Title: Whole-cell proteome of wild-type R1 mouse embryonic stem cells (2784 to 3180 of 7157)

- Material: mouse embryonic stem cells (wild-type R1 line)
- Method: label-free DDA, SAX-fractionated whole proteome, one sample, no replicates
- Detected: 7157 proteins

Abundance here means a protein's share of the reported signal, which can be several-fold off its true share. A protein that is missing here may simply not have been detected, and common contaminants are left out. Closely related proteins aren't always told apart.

- Sap18 [O55128]; 34 ppm
- Rpp40 [Q8R1F9]; 34 ppm
- Abracl [Q4KML4]; 34 ppm
- Preb [Q9WUQ2]; 34 ppm
- Dvl2 [Q60838]; 34 ppm
- Srgap2 [Q91Z67]; 34 ppm
- Carnmt1 [Q80UY1]; 34 ppm
- Ythdc2 [B2RR83]; 34 ppm
- Mrpl49 [Q9CQ40]; 34 ppm
- Mark2 [Q05512]; 34 ppm
- Ephx2 [P34914]; 34 ppm
- Ilk [O55222]; 34 ppm
- Ppp3cb [P48453]; 34 ppm
- Arhgap35 [Q91YM2]; 34 ppm
- Gaa [P70699]; 34 ppm
- Slc12a7 [Q9WVL3]; 34 ppm
- Mrpl53 [Q9D1H8]; 34 ppm
- Chmp5 [Q9D7S9]; 34 ppm
- Qtrt1 [Q9JMA2]; 34 ppm
- Atp6v1d [P57746]; 34 ppm
- Tubgcp4 [Q9D4F8]; 34 ppm
- Itga3 [Q62470]; 34 ppm
- Nadk2 [Q8C5H8]; 34 ppm
- Mrpl38 [Q8K2M0]; 34 ppm
- Ubxn6 [Q99PL6]; 34 ppm
- Anxa4 [P97429]; 34 ppm
- Mrpl40 [Q9Z2Q5]; 34 ppm
- Slk [O54988]; 34 ppm
- Rexo2 [Q9D8S4]; 34 ppm
- Mccc1 [Q99MR8]; 34 ppm
- Znhit6 [Q3UFB2]; 34 ppm
- Snap23 [O09044]; 34 ppm
- Gm45927 [B2M0S2]; 34 ppm
- Soat1 [Q61263]; 34 ppm
- Nxn [P97346]; 34 ppm
- Pdcl [Q9DBX2]; 34 ppm
- Srp19 [Q9D7A6]; 34 ppm
- Gga1 [Q8R0H9]; 34 ppm
- Hnrnph3 [D3YWT1]; 34 ppm
- Sall1 [Q9ER74]; 34 ppm
- Dnajc17 [Q91WT4]; 34 ppm
- Plekhf2 [Q91WB4]; 33 ppm
- Brd3 [Q8K2F0]; 33 ppm
- Apip [Q9WVQ5]; 33 ppm
- Tfb1m [Q8JZM0]; 33 ppm
- Ccnt1 [Q9QWV9]; 33 ppm
- Znf462 [B1AWL2]; 33 ppm
- Ttc4 [Q8R3H9]; 33 ppm
- Ddhd2 [Q80Y98]; 33 ppm
- Micos13 [Q8R404]; 33 ppm
- Ftsj1 [Q8CBC7]; 33 ppm
- Jagn1 [Q5XKN4]; 33 ppm
- Smc5 [Q8CG46]; 33 ppm
- Ttc39b [Q8BYY4]; 33 ppm
- Smad1 [P70340]; 33 ppm
- Dhx16 [G3X8X0]; 33 ppm
- Poglut2 [Q9JHP7]; 33 ppm
- Necap1 [Q9CR95]; 33 ppm
- Ppil3 [Q9D6L8]; 33 ppm
- Cox6a1 [P43024]; 33 ppm
- Smg8 [Q8VE18]; 33 ppm
- Adar [Q99MU3]; 33 ppm
- Polr1g [Q76KJ5]; 33 ppm
- Tm9sf3 [Q9ET30]; 33 ppm
- Pms1 [Q8K119]; 33 ppm
- P4ha1 [Q60715]; 33 ppm
- Abcd3 [P55096]; 33 ppm
- Kdm4a [Q8BW72]; 33 ppm
- Smg6 [P61406]; 33 ppm
- Pcyt1b [Q811Q9]; 33 ppm
- Dhx33 [Q80VY9]; 33 ppm
- Trim27 [Q62158]; 33 ppm
- Spata31e2 [Q3V0G6]; 33 ppm
- Bacc1 [Q9DCT6]; 33 ppm
- Anapc7 [Q9WVM3]; 33 ppm
- Map1a [Q9QYR6]; 33 ppm
- Smarcd2 [Q99JR8]; 33 ppm
- Pls3 [Q99K51]; 33 ppm
- Crbn [Q8C7D2]; 33 ppm
- Afg3l1 [Q920A7]; 33 ppm
- Kdm4c [Q8VCD7]; 33 ppm
- Armc1 [Q9D7A8]; 33 ppm
- Ubfd1 [Q78JW9]; 33 ppm
- Hirip3 [Q8BLH7]; 33 ppm
- Naa30 [Q8CES0]; 32 ppm
- Ptges2 [Q8BWM0]; 32 ppm
- Mrpl28 [Q9D1B9]; 32 ppm
- Acsf2 [Q8VCW8]; 32 ppm
- Strn4 [P58404]; 32 ppm
- Chmp7 [Q8R1T1]; 32 ppm
- Napg [Q9CWZ7]; 32 ppm
- Trmt11 [Q9CWH5]; 32 ppm
- Mms22l [B1AUR6]; 32 ppm
- Ep400 [Q8CHI8]; 32 ppm
- Cggbp1 [Q8BHG9]; 32 ppm
- Cox15 [Q8BJ03]; 32 ppm
- Mkrn2 [Q9ERV1]; 32 ppm
- Gsto1 [O09131]; 32 ppm
- Mios [Q8VE19]; 32 ppm
- Arfip1 [G5E8V9]; 32 ppm
- Elmo1 [Q8BPU7]; 32 ppm
- Atg5 [Q99J83]; 32 ppm
- Vps28 [Q9D1C8]; 32 ppm
- Zfp600 [Q32P07]; 32 ppm
- Nme7 [Q9QXL8]; 32 ppm
- Gprasp1 [Q5U4C1]; 32 ppm
- Pdcd2 [P46718]; 32 ppm
- Agtrap [Q9WVK0]; 32 ppm
- Muc16 [A0A140LJ72]; 32 ppm
- Cirbp [P60824]; 32 ppm
- Xrn1 [P97789]; 32 ppm
- Cpsf7 [Q8BTV2]; 32 ppm
- Katna1 [Q9WV86]; 32 ppm
- Haus1 [Q8BHX1]; 32 ppm
- Pip4k2b [Q80XI4]; 32 ppm
- Lsm1 [Q8VC85]; 32 ppm
- Ciao2b [Q9D187]; 32 ppm
- Ndufb11 [O09111]; 32 ppm
- Pdlim7 [Q3TJD7]; 32 ppm
- Noct [O35710]; 32 ppm
- Wdr76 [A6PWY4]; 32 ppm
- Taco1 [Q8K0Z7]; 32 ppm
- Scamp1 [Q8K021]; 32 ppm
- Arhgap17 [Q3UIA2]; 32 ppm
- Gak [Q99KY4]; 32 ppm
- Usp36 [B1AQJ2]; 32 ppm
- Mpdu1 [Q9R0Q9]; 32 ppm
- Strip1 [Q8C079]; 32 ppm
- Fdft1 [P53798]; 32 ppm
- Arpp19 [P56212]; 32 ppm
- Uba5 [Q8VE47]; 32 ppm
- Gsk3b [Q9WV60]; 32 ppm
- Cfap36 [Q8C6E0]; 32 ppm
- Tex30 [Q3TUU5]; 32 ppm
- Eral1 [Q9CZU4]; 32 ppm
- Atp2b1 [G5E829]; 32 ppm
- Cdk5rap3 [Q99LM2]; 32 ppm
- Galt [Q03249]; 31 ppm
- Ahdc1 [Q6PAL7]; 31 ppm
- Telo2 [Q9DC40]; 31 ppm
- Ncoa3 [O09000]; 31 ppm
- Camk2g [Q923T9]; 31 ppm
- Bag4 [Q8CI61]; 31 ppm
- Mccc2 [Q3ULD5]; 31 ppm
- Vcpip1 [Q8CDG3]; 31 ppm
- Smg7 [Q5RJH6]; 31 ppm
- L3mbtl2 [P59178]; 31 ppm
- Pih1d1 [Q9CQJ2]; 31 ppm
- Adprs [Q8CG72]; 31 ppm
- Ncoa5 [Q91W39]; 31 ppm
- Vipas39 [Q8BGQ1]; 31 ppm
- Srpk2 [O54781]; 31 ppm
- Me1 [P06801]; 31 ppm
- Mrpl3 [Q99N95]; 31 ppm
- Mob4 [Q6PEB6]; 31 ppm
- Nsmce3 [Q9CPR8]; 31 ppm
- Sirt1 [Q923E4]; 31 ppm
- Sec14l1 [A8Y5H7]; 31 ppm
- Usp38 [Q8BW70]; 31 ppm
- Pycr1 [Q922W5]; 31 ppm
- Gls2 [Q571F8]; 31 ppm
- Wdr73 [Q9CWR1]; 31 ppm
- Mia2 [Q91ZV0]; 31 ppm
- Atg16l1 [Q8C0J2]; 31 ppm
- Daxx [O35613]; 31 ppm
- Rhot1 [Q8BG51]; 31 ppm
- Ranbp9 [P69566]; 31 ppm
- Prorsd1 [Q9D820]; 31 ppm
- Osbp [Q3B7Z2]; 31 ppm
- Ccs [Q9WU84]; 31 ppm
- Ier3ip1 [Q9CR20]; 31 ppm
- Phpt1 [Q9DAK9]; 31 ppm
- Atp6v1g1 [Q9CR51]; 31 ppm
- Nubp2 [Q9R061]; 31 ppm
- Rer1 [Q9CQU3]; 31 ppm
- Flot1 [O08917]; 31 ppm
- Klc1 [Q5UE59]; 31 ppm
- Rnf20 [Q5DTM8]; 31 ppm
- Pom121 [Q8K3Z9]; 31 ppm
- Bcar1 [Q61140]; 31 ppm
- Dpysl3 [Q62188]; 30 ppm
- Scyl2 [Q8CFE4]; 30 ppm
- Gtf3c4 [Q8BMQ2]; 30 ppm
- Golga3 [P55937]; 30 ppm
- Wrnip1 [Q91XU0]; 30 ppm
- Inpp5d [Q9ES52]; 30 ppm
- Dtd1 [Q9DD18]; 30 ppm
- Tamm41 [Q3TUH1]; 30 ppm
- Tcl1a [P56280]; 30 ppm
- Bdh1 [Q80XN0]; 30 ppm
- Col18a1 [P39061]; 30 ppm
- Eif1a [Q60872]; 30 ppm
- Spg21 [Q9CQC8]; 30 ppm
- Hjurp [Q6PG16]; 30 ppm
- Prmt9 [Q3U3W5]; 30 ppm
- Wwp2 [Q9DBH0]; 30 ppm
- Rbbp6 [P97868]; 30 ppm
- Tle4 [Q62441]; 30 ppm
- Smyd3 [Q9CWR2]; 30 ppm
- L1Md-Tf29 [Q8BR13]; 30 ppm
- Marchf5 [Q3KNM2]; 30 ppm
- Tbce [Q8CIV8]; 30 ppm
- Tbp/Tbpl2 [P29037]; 30 ppm
- Prodh [Q9WU79]; 30 ppm
- Ddx31 [Q6NZQ2]; 30 ppm
- Exosc6 [Q8BTW3]; 30 ppm
- Eipr1 [Q8K0G5]; 30 ppm
- Cnot7 [Q60809]; 30 ppm
- Aar2 [Q9D2V5]; 30 ppm
- Dync1li2 [Q6PDL0]; 30 ppm
- Wdr45b [Q9CR39]; 30 ppm
- Lcmt1 [A2RTH5]; 30 ppm
- Mettl1 [Q9Z120]; 30 ppm
- Cgn [P59242]; 30 ppm
- Map2k2 [Q63932]; 30 ppm
- Cds2 [Q99L43]; 30 ppm
- Hddc2 [Q3SXD3]; 30 ppm
- Cyb5r1 [Q9DB73]; 30 ppm
- Chtf18 [Q8BIW9]; 30 ppm
- FAM120A [Q6A0A9]; 30 ppm
- Tmem87a [Q8BXN9]; 30 ppm
- Pelo [Q80X73]; 30 ppm
- Surf6 [P70279]; 30 ppm
- Ints11 [Q9CWS4]; 30 ppm
- Nrde2 [Q80XC6]; 30 ppm
- Aktip [Q64362]; 30 ppm
- Osbpl9 [A2A8Z1]; 30 ppm
- Tmem43 [Q9DBS1]; 30 ppm
- Ddx4 [Q61496]; 30 ppm
- Ehmt1 [Q5DW34]; 30 ppm
- Slu7 [Q8BHJ9]; 30 ppm
- Uaca [Q8CGB3]; 30 ppm
- Ints8 [Q80V86]; 30 ppm
- Nxt1 [Q9QZV9]; 30 ppm
- Rab23 [P35288]; 30 ppm
- Abcf3 [Q8K268]; 30 ppm
- Gorasp2 [Q99JX3]; 30 ppm
- Gnpda2 [Q9CRC9]; 29 ppm
- Acbd3 [Q8BMP6]; 29 ppm
- Capg [P24452]; 29 ppm
- Atpaf1 [Q811I0]; 29 ppm
- Grk6 [O70293]; 29 ppm
- Adgre5 [Q9Z0M6]; 29 ppm
- Gins3 [Q9CY94]; 29 ppm
- Ints5 [Q8CHT3]; 29 ppm
- Alg13 [Q9D8C3]; 29 ppm
- Paxbp1 [P58501]; 29 ppm
- Ccna2 [P51943]; 29 ppm
- Cnpy3 [Q9DAU1]; 29 ppm
- Slf1 [Q8R3P9]; 29 ppm
- Efhd2 [Q9D8Y0]; 29 ppm
- Dock7 [Q8R1A4]; 29 ppm
- Dmtn [Q9WV69]; 29 ppm
- Prpf39 [Q8K2Z2]; 29 ppm
- Mrps7 [Q80X85]; 29 ppm
- Fdxr [Q61578]; 29 ppm
- Srsf4 [Q8VE97]; 29 ppm
- Flot2 [Q60634]; 29 ppm
- Otud6b [Q8K2H2]; 29 ppm
- Abhd10 [Q6PE15]; 29 ppm
- Flad1 [Q8R123]; 29 ppm
- Coasy [Q9DBL7]; 29 ppm
- Nuf2 [Q99P69]; 29 ppm
- Ddah2 [Q99LD8]; 29 ppm
- Abcb7 [Q61102]; 29 ppm
- Vps41 [Q5KU39]; 29 ppm
- Ecd [Q9CS74]; 29 ppm
- Nr0b1 [Q61066]; 29 ppm
- Rrp8 [Q9DB85]; 29 ppm
- Ankle2 [Q6P1H6]; 29 ppm
- Ppfia1 [B2RXW8]; 29 ppm
- Hmgb3 [O54879]; 29 ppm
- Ndufa5 [Q9CPP6]; 29 ppm
- Atf7ip [Q7TT18]; 29 ppm
- Htt [P42859]; 29 ppm
- Ndufa13 [Q9ERS2]; 29 ppm
- Pex19 [Q8VCI5]; 28 ppm
- Ell [O08856]; 28 ppm
- Wdr4 [Q9EP82]; 28 ppm
- Nt5c3b [Q3UFY7]; 28 ppm
- Dhcr7 [O88455]; 28 ppm
- Prcp [Q7TMR0]; 28 ppm
- Acad10 [Q8K370]; 28 ppm
- Fsd1 [Q7TPM6]; 28 ppm
- Pcf11 [G3X9Z4]; 28 ppm
- Mtmr2 [Q9Z2D1]; 28 ppm
- Tdp1 [Q8BJ37]; 28 ppm
- Psmf1 [Q8BHL8]; 28 ppm
- Phf3 [B2RQG2]; 28 ppm
- Eps8 [Q08509]; 28 ppm
- Tcf25 [Q8R3L2]; 28 ppm
- Plxna1 [P70206]; 28 ppm
- Acot8 [P58137]; 28 ppm
- Pls1 [Q3V0K9]; 28 ppm
- Cdk2ap1 [O35207]; 28 ppm
- Cradd [O88843]; 28 ppm
- Aldoc [P05063]; 28 ppm
- Shc1 [P98083]; 28 ppm
- Cbfb [Q08024]; 28 ppm
- Mrps35 [Q8BJZ4]; 28 ppm
- Bles03 [Q8VD62]; 28 ppm
- Ppcs [Q8VDG5]; 28 ppm
- Stx12 [Q9ER00]; 28 ppm
- Oard1 [Q8R5F3]; 28 ppm
- Pnpo [Q91XF0]; 28 ppm
- Rasa1 [E9PYG6]; 28 ppm
- Vta1 [Q9CR26]; 28 ppm
- Rimoc1 [Q8BR90]; 28 ppm
- Rptor [Q8K4Q0]; 28 ppm
- Gltp [Q9JL62]; 28 ppm
- Ctu2 [Q3U308]; 28 ppm
- Rprd1a [Q8VDS4]; 28 ppm
- Deptor [Q570Y9]; 28 ppm
- C2cd5 [A0A0N4SW93]; 28 ppm
- Shprh [Q7TPQ3]; 28 ppm
- Rnf114 [Q9ET26]; 28 ppm
- Timm17a [Q9Z0V8]; 28 ppm
- Triobp [Q99KW3]; 28 ppm
- Hccs [P53702]; 28 ppm
- Lsm7 [Q9CQQ8]; 28 ppm
- Chuk [Q60680]; 28 ppm
- Mrps2 [Q924T2]; 27 ppm
- Setd6 [Q9CWY3]; 27 ppm
- Brwd1 [Q921C3]; 27 ppm
- Pold3 [Q9EQ28]; 27 ppm
- Pkp2 [Q9CQ73]; 27 ppm
- Chd7 [A2AJK6]; 27 ppm
- Asf1a [Q9CQE6]; 27 ppm
- Gng5 [Q80SZ7]; 27 ppm
- Dph5 [Q9CWQ0]; 27 ppm
- Rab4a [P56371]; 27 ppm
- Apool [Q78IK4]; 27 ppm
- Mtmr12 [Q80TA6]; 27 ppm
- Lztfl1 [Q9JHQ5]; 27 ppm
- Prrc1 [Q3UPH1]; 27 ppm
- Gpatch4 [Q3TFK5]; 27 ppm
- Grb10 [Q60760]; 27 ppm
- Ulk1 [O70405]; 27 ppm
- Drap1 [Q9D6N5]; 27 ppm
- Chmp2a [Q9DB34]; 27 ppm
- Ehmt2 [Q9Z148]; 27 ppm
- Dctn4 [Q8CBY8]; 27 ppm
- Baz1a [O88379]; 27 ppm
- Glrx5 [Q80Y14]; 27 ppm
- Tgs1 [Q923W1]; 27 ppm
- Acss2 [Q9QXG4]; 27 ppm
- Sri [Q6P069]; 27 ppm
- Cemip2 [Q5FWI3]; 27 ppm
- Pcyt2 [Q922E4]; 27 ppm
- Chlsn [Q9CXL3]; 27 ppm
- S100a11 [P50543]; 27 ppm
- Odf2 [A3KGV1]; 27 ppm
- Nceh1 [Q8BLF1]; 27 ppm
- Eny2 [Q9JIX0]; 27 ppm
- Lzic [Q8K3C3]; 27 ppm
- Plod3 [Q9R0E1]; 27 ppm
- Senp1 [P59110]; 27 ppm
- Msi1 [Q61474]; 27 ppm
- Bcas3 [Q8CCN5]; 27 ppm
- Med23 [Q80YQ2]; 27 ppm
- Mprip [P97434]; 27 ppm
- Aven [Q9D9K3]; 27 ppm
- Ube2q1 [Q7TSS2]; 27 ppm
- Fkbp2 [P45878]; 27 ppm
- Tti1 [Q91V83]; 27 ppm
- Ndufb4 [Q9CQC7]; 27 ppm
- Commd9 [Q8K2Q0]; 27 ppm
- Ppp6r2 [Q8R3Q2]; 27 ppm
- Vps35l [Q8BWQ6]; 27 ppm
- Polr2l [P62876]; 27 ppm
- Bod1l [E9Q6J5]; 26 ppm
- Paxip1 [Q6NZQ4]; 26 ppm
- Sh3glb2 [Q8R3V5]; 26 ppm
- Eya3 [P97480]; 26 ppm
- Actr8 [Q8R2S9]; 26 ppm
- Ccdc117 [Q6PB51]; 26 ppm
- Nt5dc1 [Q8C5P5]; 26 ppm
- Wdr89 [Q9D0R9]; 26 ppm
- Alkbh5 [Q3TSG4]; 26 ppm
- Exoc8 [Q6PGF7]; 26 ppm
- Fam3c [Q91VU0]; 26 ppm
- Mettl2 [Q8BMK1]; 26 ppm
- Akt2 [Q60823]; 26 ppm
- FRRS1 [Q8K385]; 26 ppm
- Nfyc [P70353]; 26 ppm
- Rbm6 [S4R1W5]; 26 ppm
- Wdr48 [Q8BH57]; 26 ppm
- Atad2b [E9Q166]; 26 ppm
- Znf106 [O88466]; 26 ppm
- Gle1 [Q8R322]; 26 ppm
- Rpe [Q8VEE0]; 26 ppm
- Nudt9 [Q8BVU5]; 26 ppm
- Sun2 [Q8BJS4]; 26 ppm
- Taf15 [Q3TLE4]; 26 ppm
- Kmt2b [O08550]; 26 ppm
- Eif4enif1 [Q9EST3]; 26 ppm
- Cdc20 [Q9JJ66]; 26 ppm